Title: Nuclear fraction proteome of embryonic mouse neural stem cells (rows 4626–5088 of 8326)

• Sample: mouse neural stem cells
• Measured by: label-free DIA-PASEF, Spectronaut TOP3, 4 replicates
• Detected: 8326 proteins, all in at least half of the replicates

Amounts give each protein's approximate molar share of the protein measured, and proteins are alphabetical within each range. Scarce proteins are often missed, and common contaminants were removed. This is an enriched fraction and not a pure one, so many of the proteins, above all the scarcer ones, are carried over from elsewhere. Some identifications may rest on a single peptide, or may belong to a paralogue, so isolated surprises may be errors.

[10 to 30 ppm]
• ATP-binding cassette sub-family B member 10, mitochondrial (Abcb10)
• Protein ABHD13 (Abhd13)
• Tyrosine-protein kinase ABL2 (Abl2)
• Low molecular weight phosphotyrosine protein phosphatase (Acp1)
• Long-chain-fatty-acid--CoA ligase ACSBG1 (Acsbg1)
• Malonate--CoA ligase ACSF3, mitochondrial (Acsf3)
• Activin receptor type-1 (Acvr1)
• Disintegrin and metalloproteinase domain-containing protein 17 (Adam17)
• 2-aminoethanethiol dioxygenase (Ado)
• Arf-GAP with GTPase, ANK repeat and PH domain-containing protein 3 (Agap3)
• 1-acyl-sn-glycerol-3-phosphate acyltransferase gamma (Agpat3)
• S-adenosylhomocysteine hydrolase-like protein 1 (Ahcyl1)
• Transcription factor Gibbin (Ahdc1)
• Jouberin (Ahi1)
• Interferon-inducible protein AIM2 (Aim2)
• A-kinase anchor protein 8-like (Akap8l)
• Proline-rich AKT1 substrate 1 (Akt1s1)
• Delta-aminolevulinic acid dehydratase (Alad)
• GDP-Man:Man(3)GlcNAc(2)-PP-Dol alpha-1,2-mannosyltransferase (Alg11)
• Dol-P-Man:Man(7)GlcNAc(2)-PP-Dol alpha-1,6-mannosyltransferase (Alg12)
• tRNA (carboxymethyluridine(34)-5-O)-methyltransferase ALKBH8 (Alkbh8)
• Angiomotin (Amot)
• Angiomotin-like protein 1 (Amotl1)
• AMP deaminase 2 (Ampd2)
• Anoctamin-6 (Ano6)
• Adenomatous polyposis coli protein (Apc)
• ADP-ribosylation factor GTPase-activating protein 3 (Arfgap3)
• Rho GTPase-activating protein 10 (Arhgap10)
• Arylsulfatase A (Arsa)
• Activating signal cointegrator 1 complex subunit 2 (Ascc2)
• Tether containing UBX domain for GLUT4 (Aspscr1)
• Cyclic AMP-dependent transcription factor ATF-6 beta (Atf6b)
• Cyclic AMP-dependent transcription factor ATF-7 (Atf7)
• Atlastin-1 (Atl1)
• V-type proton ATPase subunit S1 (Atp6ap1)
• Renin receptor (Atp6ap2)
• V-type proton ATPase 116 kDa subunit a 2 (Atp6v0a2)
• Ataxin-1-like (Atxn1l)
• Ataxin-7 (Atxn7)
• Ataxin-7-like protein 3 (Atxn7l3)
• Lipid droplet-regulating VLDL assembly factor AUP1 (Aup1)
• Beta-1,3-glucosyltransferase (B3glct)
• Beta-1,4-galactosyltransferase 1 (B4galt1)
• HMG box transcription factor BBX (Bbx)
• BCAS3 microtubule associated cell migration factor (Bcas3)
• Branched-chain-amino-acid aminotransferase, mitochondrial (Bcat2)
• Apoptosis regulator Bcl-2 (Bcl2)
• Breakpoint cluster region protein (Bcr)
• BET1-like protein (Bet1l)
• Protein BEX4 (Bex4)
• Biogenesis of lysosome-related organelles complex 1 subunit 2 (Bloc1s2)
• Flavin reductase (NADPH) (Blvrb)
• BMP-2-inducible protein kinase (Bmp2k)
• Transcription factor BTF3 homolog 4 (Btf3l4)
• Calcium/calmodulin-dependent protein kinase type II subunit delta (Camk2d)
• CaM kinase-like vesicle-associated protein (Camkv)
• Guided entry of tail-anchored proteins factor CAMLG (Camlg)
• CASP8-associated protein 2 (Casp8ap2)
• Centrosomal protein CCDC61 (Ccdc61)
• Coiled-coil domain-containing protein 97 (Ccdc97)
• G1/S-specific cyclin-D2 (Ccnd2)
• Cyclin-L2 (Ccnl2)
• Cyclin-T2 (Ccnt2)
• CD2-associated protein (Cd2ap)
• Cadherin-5 (Cdh5)
• Cyclin-dependent kinase 10 (Cdk10)
• CDK5 regulatory subunit-associated protein 2 (Cdk5rap2)
• Centromere protein C (Cenpc)
• Centromere protein M (Cenpm)
• Centrosomal protein of 120 kDa (Cep120)
• Centrosomal protein of 135 kDa (Cep135)
• Centrosomal protein of 152 kDa (Cep152)
• Mitochondrial intermembrane space import and assembly protein 40 (Chchd4)
• Probable cytosolic iron-sulfur protein assembly protein CIAO1 (Ciao1)
• CBY1-interacting BAR domain-containing protein 1 (Cibar1)
• Claudin-12 (Cldn12)
• Claudin-5 (Cldn5)
• Calmegin (Clgn)
• Lipid scramblase CLPTM1L (Clptm1l)
• Collagen alpha-1(XV) chain (Col15a1)
• Collagen alpha-1(II) chain (Col2a1)
• Collagen alpha-1(IV) chain (Col4a1)
• Collagen alpha-1(VI) chain (Col6a1)
• COMM domain-containing protein 8 (Commd8)
• Catechol O-methyltransferase domain-containing protein 1 (Comtd1)
• Ubiquinone biosynthesis O-methyltransferase, mitochondrial (Coq3)
• Ubiquinone biosynthesis protein COQ9, mitochondrial (Coq9)
• Copine-3 (Cpne3)
• Cytokine receptor-like factor 3 (Crlf3)
• Casein kinase I isoform gamma-1 (Csnk1g1)
• RNA polymerase II subunit A C-terminal domain phosphatase (Ctdp1)
• Cathepsin B (Ctsb)
• CUE domain-containing protein 2 (Cuedc2)
• NADH-cytochrome b5 reductase 1 (Cyb5r1)
• Disheveled-associated activator of morphogenesis 1 (Daam1)
• Death-associated protein kinase 3 (Dapk3)
• DDB1- and CUL4-associated factor 5 (Dcaf5)
• m7GpppX diphosphatase (Dcps)
• ATP-dependent RNA helicase DDX55 (Ddx55)
• Protein DGCR6 (Dgcr6)
• Diacylglycerol kinase epsilon (Dgke)
• Disks large-associated protein 4 (Dlgap4)
• Dystrophia myotonica WD repeat-containing protein (Dmwd)
• DnaJ homolog subfamily C member 15 (Dnajc15)
• DnaJ homolog subfamily C member 16 (Dnajc16)
• Dedicator of cytokinesis protein 5 (Dock5)
• RNA/RNP complex-1-interacting phosphatase (Dusp11)
• Dual specificity protein phosphatase 14 (Dusp14)
• E3 ubiquitin-protein ligase DZIP3 (Dzip3)
• ELL-associated factor 1 (Eaf1)
• Proteasome adapter and scaffold protein ECM29 (Ecpas)
• Ephrin-B3 (Efnb3)
• EH domain-containing protein 4 (Ehd4)
• Eukaryotic translation initiation factor 2-alpha kinase 3 (Eif2ak3)
• Translation initiation factor eIF2B subunit beta (Eif2b2)
• Eukaryotic translation initiation factor 3 subunit J-A (Eif3j1)
• Eukaryotic initiation factor 4A-II (Eif4a2)
• ETS-related transcription factor Elf-1 (Elf1)
• ELMO domain-containing protein 2 (Elmod2)
• Elongator complex protein 5 (Elp5)
• Elongator complex protein 6 (Elp6)
• Enkurin domain-containing protein 1 (Enkd1)
• Ephrin type-A receptor 5 (Epha5)
• Ephrin type-B receptor 4 (Ephb4)
• Receptor tyrosine-protein kinase erbB-2 (Erbb2)
• DNA excision repair protein ERCC-6 (Ercc6)
• Fatty acid-binding protein, brain (Fabp7)
• Protein FAM193A (Fam193a)
• Protein FAM210B, mitochondrial (Fam210b)
• Leucine repeat adapter protein 25 (Fam89b)
• Fanconi anemia group A protein homolog (Fanca)
• Protocadherin Fat 3 (Fat3)
• F-box only protein 10 (Fbxo10)
• F-box only protein 22 (Fbxo22)
• F-BAR domain only protein 2 (Fcho2)
• F-BAR and double SH3 domains protein 2 (Fchsd2)
• NADPH:adrenodoxin oxidoreductase, mitochondrial (Fdxr)
• Fez family zinc finger protein 2 (Fezf2)
• FHF complex subunit HOOK interacting protein 2A (Fhip2a)
• Peptidyl-prolyl cis-trans isomerase FKBP1A (Fkbp1a)
• Formin-like protein 1 (Fmnl1)
• Formin-binding protein 1 (Fnbp1)
• FERM domain-containing protein 5 (Frmd5)
• Protein furry homolog (Fry)
• Tissue alpha-L-fucosidase (Fuca1)
• Glucose-6-phosphate 1-dehydrogenase X (G6pdx)
• Gamma-aminobutyric acid type B receptor subunit 1 (Gabbr1)
• GA-binding protein subunit beta-2 (Gabpb2)
• N-acetylgalactosaminyltransferase 7 (Galnt7)
• Galactose-1-phosphate uridylyltransferase (Galt)
• Gem-associated protein 8 (Gemin8)
• GRB10-interacting GYF protein 1 (Gigyf1)
• DNA replication complex GINS protein PSF1 (Gins1)
• Alpha-galactosidase A (Gla)
• D-glucuronyl C5-epimerase (Glce)
• Guanine nucleotide-binding protein G(z) subunit alpha (Gnaz)
• Guanine nucleotide-binding protein G(I)/G(S)/G(O) subunit gamma-7 (Gng7)
• Glucosamine-6-phosphate deaminase 1 (Gnpda1)
• G patch domain-containing protein 4 (Gpatch4)
• Glycerol-3-phosphate dehydrogenase [NAD(+)], cytoplasmic (Gpd1)
• Protein GPR107 (Gpr107)
• G-protein-signaling modulator 1 (Gpsm1)
• G-protein-signaling modulator 2 (Gpsm2)
• Protein Aster-A (Gramd1a)
• Protein C10 (Grcc10)
• Genetic suppressor element 1 (Gse1)
• Glutathione S-transferase Mu 5 (Gstm5)
• Glutathione S-transferase P 1 (Gstp1)
• Glucoside xylosyltransferase 1 (Gxylt1)
• Glycophorin-C (Gypc)
• HAUS augmin-like complex subunit 1 (Haus1)
• HAUS augmin-like complex subunit 2 (Haus2)
• HAUS augmin-like complex subunit 7 (Haus7)
• Beta-hexosaminidase subunit beta (Hexb)
• Protein HEXIM1 (Hexim1)
• Hypoxia-inducible factor 1-alpha inhibitor (Hif1an)
• His6-FC
• E3 ubiquitin-protein ligase HUWE1 (Huwe1)
• Intraflagellar transport protein 27 homolog (Ift27)
• Protein turtle homolog A (Igsf9)
• Zinc finger protein Pegasus (Ikzf5)
• Immunoglobulin-like domain-containing receptor 2 (Ildr2)
• 2-hydroxyacyl-CoA lyase 2 (Ilvbl)
• Integrator complex subunit 6-like (Ints6l)
• Interferon regulatory factor 2-binding protein 2 (Irf2bp2)
• Iron-sulfur cluster assembly 2 homolog, mitochondrial (Isca2)
• Centromere protein R (Itgb3bp)
• Integral membrane protein 2A (Itm2a)
• Bifunctional arginine demethylase and lysyl-hydroxylase JMJD6 (Jmjd6)
• BTB/POZ domain-containing protein KCTD1 (Kctd1)
• Lysine-specific demethylase 6B (Kdm6b)
• Krueppel-like factor 3 (Klf3)
• Kelch domain-containing protein 2 (Klhdc2)
• Kelch-like protein 17 (Klhl17)
• Small kinetochore-associated protein (Knstrn)
• Neural cell adhesion molecule L1 (L1cam)
• Laminin subunit gamma-3 (Lamc3)
• Serine/threonine-protein kinase LATS1 (Lats1)
• LIM domain kinase 2 (Limk2)
• Lipase maturation factor 1 (Lmf1)
• Leucyl-cystinyl aminopeptidase (Lnpep)
• Lipopolysaccharide-responsive and beige-like anchor protein (Lrba)
• DISP complex protein LRCH3 (Lrch3)
• Ligand-dependent nuclear receptor-interacting factor 1 (Lrif1)
• Low-density lipoprotein receptor-related protein 12 (Lrp12)
• E3 ubiquitin-protein ligase listerin (Ltn1)
• Acyl-protein thioesterase 1 (Lypla1)
• LYR motif-containing protein 2 (Lyrm2)
• Protein LZIC (Lzic)
• Mitochondrial assembly of ribosomal large subunit protein 1 (Malsu1)
• Lysosomal alpha-mannosidase (Man2b1)
• Serine/threonine-protein kinase MARK1 (Mark1)
• Membrane-bound glycerophospholipid O-acyltransferase 2 (Mboat2)
• Magnesium-dependent phosphatase 1 (Mdp1)
• Homeobox protein Meis1 (Meis1)
• [F-actin]-monooxygenase MICAL1 (Mical1)
• Ubiquitin carboxyl-terminal hydrolase MINDY-1 (Mindy1)
• Misshapen-like kinase 1 (Mink1)
• Muskelin (Mkln1)
• Myeloid leukemia factor 2 (Mlf2)
• Protein AF-10 (Mllt10)
• Target of rapamycin complex subunit LST8 (Mlst8)
• Large ribosomal subunit protein mL48 (Mrpl48)
• Large ribosomal subunit protein mL50 (Mrpl50)
• Small ribosomal subunit protein mS25 (Mrps25)
• Myb/SANT-like DNA-binding domain-containing protein 4 (Msantd4)
• Mitochondrial peptide methionine sulfoxide reductase (Msra)
• Cytochrome c oxidase subunit 3 (mt-Co3)
• Translation initiation factor IF-3, mitochondrial (Mtif3)
• Poly(A) RNA polymerase, mitochondrial (Mtpap)
• Structure-specific endonuclease subunit MUS81 (Mus81)
• Matrix-remodeling-associated protein 7 (Mxra7)
• Myeloid-associated differentiation marker (Myadm)
• Myb-related protein B (Mybl2)
• NEDD4-binding protein 2-like 2 (N4bp2l2)
• N-acetylneuraminate-9-phosphate synthase (Nans)
• Complex I intermediate-associated protein 30, mitochondrial (Ndufaf1)
• NADH dehydrogenase [ubiquinone] 1 alpha subcomplex assembly factor 3 (Ndufaf3)
• Arginine-hydroxylase NDUFAF5, mitochondrial (Ndufaf5)
• Adaptin ear-binding coat-associated protein 1 (Necap1)
• Nectin-3 (Nectin3)
• Neurofilament medium polypeptide (Nefm)
• Neuronal growth regulator 1 (Negr1)
• Ribosome quality control complex subunit NEMF (Nemf)
• Protein Niban 2 (Niban2)
• NIF3-like protein 1 (Nif3l1)
• Sodium/potassium-transporting ATPase subunit beta-1-interacting protein 1 (Nkain1)
• NF-kappa-B inhibitor-interacting Ras-like protein 2 (Nkiras2)
• Nucleoside diphosphate kinase, mitochondrial (Nme4)
• Neurogenic locus notch homolog protein 2 (Notch2)
• Protein NPAT (Npat)
• Probable aminopeptidase NPEPL1 (Npepl1)
• Nardilysin (Nrdc)
• Neuronal vesicle trafficking-associated protein 1 (Nsg1)
• tRNA (cytosine(72)-C(5))-methyltransferase NSUN6 (Nsun6)
• Cytosolic 5'-nucleotidase 3A (Nt5c3a)
• 7-methylguanosine phosphate-specific 5'-nucleotidase (Nt5c3b)
• FMR1-interacting protein NUFIP2 (Nufip2)
• Protein NYNRIN (Nynrin)
• ORC ubiquitin ligase 1 (Obi1)
• Opioid growth factor receptor (Ogfr)
• ORM1-like protein 2 (Ormdl2)
• Oxysterol-binding protein-related protein 9 (Osbpl9)
• Deubiquitinase OTUD6B (Otud6b)
• Prolyl 4-hydroxylase subunit alpha-2 (P4ha2)
• PALM2-AKAP2 fusion protein (Pakap)
• Partitioning defective 6 homolog beta (Pard6b)
• Partitioning defective 6 homolog gamma (Pard6g)
• Protein PAT1 homolog 1 (Patl1)
• Lymphokine-activated killer T-cell-originated protein kinase (Pbk)
• Programmed cell death protein 6 (Pdcd6)
• 2',5'-phosphodiesterase 12 (Pde12)
• Myomegalin (Pde4dip)
• Retinal rod rhodopsin-sensitive cGMP 3',5'-cyclic phosphodiesterase subunit delta (Pde6d)
• 3-phosphoinositide-dependent protein kinase 1 (Pdpk1)
• p53 and DNA damage-regulated protein 1 (Pdrg1)
• Peroxisomal membrane protein 11B (Pex11b)
• Peroxisome assembly protein 12 (Pex12)
• Peroxisomal biogenesis factor 3 (Pex3)
• Phosphoribosylformylglycinamidine synthase (Pfas)
• Prefoldin subunit 1 (Pfdn1)
• Phosphoacetylglucosamine mutase (Pgm3)
• Phosphorylated adapter RNA export protein (Phax)
• Polyhomeotic-like protein 3 (Phc3)
• GPI alpha-1,4-mannosyltransferase I, catalytic subunit (Pigm)
• GPI ethanolamine phosphate transferase 3, catalytic subunit (Pigo)
• 1-phosphatidylinositol 3-phosphate 5-kinase (Pikfyve)
• Phosphatidylinositol transfer protein beta isoform (Pitpnb)
• Pleckstrin homology domain-containing family F member 1 (Plekhf1)
• Perilipin-3 (Plin3)
• Pyridoxal phosphate homeostasis protein (Plpbp)
• Phospholipid phosphatase-related protein type 1 (Plppr1)
• Phospholipid scramblase 1 (Plscr1)
• Plasmalemma vesicle-associated protein (Plvap)
• Purine nucleoside phosphorylase (Pnp)
• DNA-directed RNA polymerase III subunit RPC4 (Polr3d)
• DNA-directed RNA polymerase III subunit RPC5 (Polr3e)
• DNA-directed RNA polymerase III subunit RPC8 (Polr3h)
• Ribonuclease P/MRP protein subunit POP5 (Pop5)
• Ribonuclease P protein subunit p20 (Pop7)
• POU domain, class 2, transcription factor 1 (Pou2f1)
• Protein phosphatase 1A (Ppm1a)
• RelA-associated inhibitor (Ppp1r13l)
• Protein phosphatase 1 regulatory subunit 35 (Ppp1r35)
• Serine/threonine-protein phosphatase 2A 56 kDa regulatory subunit alpha isoform (Ppp2r5a)
• Serine/threonine-protein phosphatase 6 regulatory subunit 1 (Ppp6r1)
• Lysosomal thioesterase PPT2 (Ppt2)
• cAMP-dependent protein kinase catalytic subunit beta (Prkacb)
• Major prion protein (Prnp)
• Proline dehydrogenase 1, mitochondrial (Prodh)
• Protein PRRC2B (Prrc2b)
• Presenilin-1 (Psen1)
• 26S proteasome non-ATPase regulatory subunit 10 (Psmd10)
• Proteasome activator complex subunit 2 (Psme2)
• Proteasome assembly chaperone 1 (Psmg1)
• Prostaglandin reductase-3 (Ptgr3)
• Protein tyrosine phosphatase type IVA 1 (Ptp4a1)
• Protein tyrosine phosphatase type IVA 2 (Ptp4a2)
• PX domain-containing protein kinase-like protein (Pxk)
• Uncharacterized protein C9orf40 homolog (Q8VCE4)
• UPF0690 protein C1orf52 homolog (Q9CWU4)
• Coiled-coil domain-containing protein R3HCC1L (R3hcc1l)
• Rab11 family-interacting protein 2 (Rab11fip2)
• Ras-related protein Rab-24 (Rab24)
• Ras-related protein Rab-2B (Rab2b)
• Ras-related protein Rab-33A (Rab33a)
• Rab3 GTPase-activating protein non-catalytic subunit (Rab3gap2)
• Ras-related protein Rab-4A (Rab4a)
• DNA repair and recombination protein RAD54B (Rad54b)
• Ral GTPase-activating protein subunit alpha-1 (Ralgapa1)
• Ran-binding protein 3 (Ranbp3)
• Retinol dehydrogenase 13 (Rdh13)
• RNA exonuclease 1 homolog (Rexo1)
• Man(5)GlcNAc(2)-PP-dolichol translocation protein RFT1 (Rft1)
• Regulatory factor X-associated protein (Rfxap)
• Chaperone Ric-8A (Ric8a)
• RAD50-interacting protein 1 (Rint1)
• Regulator of microtubule dynamics protein 1 (Rmdn1)
• E3 ubiquitin-protein ligase RMND5A (Rmnd5a)
• Ribosomal protein S6 kinase alpha-1 (Rps6ka1)
• Lysine-specific demethylase 9 (Rsbn1)
• Spindle assembly abnormal protein 6 homolog (Sass6)
• DNA-binding protein SATB2 (Satb2)
• Protein salvador homolog 1 (Sav1)
• SAYSvFN domain-containing protein 1 (Saysd1)
• Protein SCO2 homolog, mitochondrial (Sco2)
• Secernin-1 (Scrn1)
• Selenoprotein F (Selenof)
• Neuroserpin (Serpini1)
• SET-binding protein (Setbp1)
• Histone-lysine N-methyltransferase SETD5 (Setd5)
• Probable helicase senataxin (Setx)
• Seizure protein 6 (Sez6)
• Secreted frizzled-related protein 2 (Sfrp2)
• Vesicle transport protein SFT2C (Sft2d3)
• Endophilin-B1 (Sh3glb1)
• Nucleotide exchange factor SIL1 (Sil1)
• Apoptosis regulatory protein Siva (Siva1)
• Histone RNA hairpin-binding protein (Slbp)
• Mitochondrial outer membrane protein SLC25A46 (Slc25a46)
• Proton-coupled zinc antiporter SLC30A1 (Slc30a1)
• Proton-coupled zinc antiporter SLC30A9, mitochondrial (Slc30a9)
• Solute carrier family 35 member B1 (Slc35b1)
• Sodium-coupled neutral amino acid symporter 1 (Slc38a1)
• Sodium- and chloride-dependent taurine transporter (Slc6a6)
• STE20-like serine/threonine-protein kinase (Slk)
• Protein SLX4IP (Slx4ip)
• Stromal membrane-associated protein 2 (Smap2)
• Spermine synthase (Sms)
• Vacuolar-sorting protein SNF8 (Snf8)
• Stannin (Snn)
• U11/U12 small nuclear ribonucleoprotein 35 kDa protein (Snrnp35)
• Transcription factor SOX-4 (Sox4)
• Spermatogenesis-associated protein 2 (Spata2)
• Signal peptide peptidase-like 2A (Sppl2a)
• Serine/arginine repetitive matrix protein 4 (Srrm4)
• Signal transducing adapter molecule 2 (Stam2)
• STARD3 N-terminal-like protein (Stard3nl)
• Double-stranded RNA-binding protein Staufen homolog 2 (Stau2)
• Serine/threonine-protein kinase 35 (Stk35)
• Short transmembrane mitochondrial protein 1 (Stmp1)
• Stomatin (Stom)
• Syntaxin-1B (Stx1b)
• Syntaxin-4 (Stx4)
• Syntaxin-binding protein 4 (Stxbp4)
• Formylglycine-generating enzyme (Sumf1)
• Synapsin-1 (Syn1)
• Synaptojanin-1 (Synj1)
• Synergin gamma (Synrg)
• Synaptotagmin-1 (Syt1)
• Synaptotagmin-7 (Syt7)
• TBC1 domain family member 12 (Tbc1d12)
• Testis-expressed protein 9 (Tex9)
• Trimethylguanosine synthase (Tgs1)
• tRNA (guanine(6)-N(2))-methyltransferase THUMP3 (Thumpd3)
• Mitochondrial import inner membrane translocase subunit Tim9 (Timm9)
• TIMELESS-interacting protein (Tipin)
• Transducin-like enhancer protein 4 (Tle4)
• Transmembrane and coiled-coil domains protein 1 (Tmcc1)
• Transmembrane protein 106B (Tmem106b)
• Transmembrane protein 131-like (Tmem131l)
• Transmembrane protein 222 (Tmem222)
• Transmembrane protein 231 (Tmem231)
• Transmembrane protein 245 (Tmem245)
• Transmembrane protein 41A (Tmem41a)
• Meckelin (Tmem67)
• EKC/KEOPS complex subunit Tp53rkb (Tp53rkb)
• TNF receptor-associated factor 4 (Traf4)
• Cdc42-interacting protein 4 (Trip10)
• Mitochondrial tRNA-specific 2-thiouridylase 1 (Trmu)
• Short transient receptor potential channel 2 (Trpc2)
• Thiosulfate sulfurtransferase (Tst)
• Tetratricopeptide repeat protein 1 (Ttc1)
• Tetratricopeptide repeat protein 4 (Ttc4)
• Terminal uridylyltransferase 4 (Tut4)
• Twinkle mtDNA helicase (Twnk)
• Thymidylate synthase (Tyms)
• Peroxisomal leader peptide-processing protease (Tysnd1)
• NEDD8-activating enzyme E1 catalytic subunit (Uba3)
• Ubiquitin-conjugating enzyme E2 D1 (Ube2d1)
• Ubiquitin-conjugating enzyme E2 J1 (Ube2j1)
• (E3-independent) E2 ubiquitin-conjugating enzyme UBE2O (Ube2o)
• Ubiquitin-like domain-containing CTD phosphatase 1 (Ublcp1)
• UBX domain-containing protein 10 (Ubxn10)
• Ceramide glucosyltransferase (Ugcg)
• Cytochrome b-c1 complex subunit 6, mitochondrial (Uqcrh)
• Ubiquitin carboxyl-terminal hydrolase 16 (Usp16)
• USP6 N-terminal-like protein (Usp6nl)
• Vesicle-associated membrane protein 8 (Vamp8)
• Vascular cell adhesion protein 1 (Vcam1)
• Vacuolar ATPase assembly protein VMA12 (Vma12)
• Intermembrane lipid transfer protein VPS13B (Vps13b)
• Vacuolar protein sorting-associated protein 33B (Vps33b)
• Vacuolar protein sorting-associated protein 37B (Vps37b)
• Syndetin (Vps50)
• Vacuolar protein sorting-associated protein 53 homolog (Vps53)
• Vesicle transport through interaction with t-SNAREs homolog 1A (Vti1a)
• Actin nucleation-promoting factor WAS (Was)
• WD repeat-containing protein 20 (Wdr20)
• GATOR2 complex protein WDR24 (Wdr24)
• WD repeat domain phosphoinositide-interacting protein 3 (Wdr45b)
• Wolframin (Wfs1)
• WAS/WASL-interacting protein family member 2 (Wipf2)
• Serine/threonine-protein kinase WNK1 (Wnk1)
• Xyloside xylosyltransferase 1 (Xxylt1)
• Probable splicing factor YJU2B (Yju2b)
• 3'-5' RNA helicase YTHDC2 (Ythdc2)
• Zinc finger and BTB domain-containing protein 1 (Zbtb1)
• Zinc finger CCHC domain-containing protein 9 (Zcchc9)
• Palmitoyltransferase ZDHHC13 (Zdhhc13)
• Zinc fingers and homeoboxes protein 1 (Zhx1)
• Zinc fingers and homeoboxes protein 2 (Zhx2)
• Zinc fingers and homeoboxes protein 3 (Zhx3)
• Zinc finger MYM-type protein 5 (Zmym5)
• Zinc finger protein 385A (Znf385a)
• Zinc finger protein 496 (Znf496)
• Zinc finger protein 524 (Znf524)
• Zinc finger protein 580 (Znf580)
• Cytoplasmic 60S subunit biogenesis factor ZNF622 (Znf622)
• Zinc finger protein 865 (Znf865)
• Zinc finger HIT domain-containing protein 1 (Znhit1)
• Zinc finger HIT domain-containing protein 3 (Znhit3)
• Zinc finger ZZ-type and EF-hand domain-containing protein 1 (Zzef1)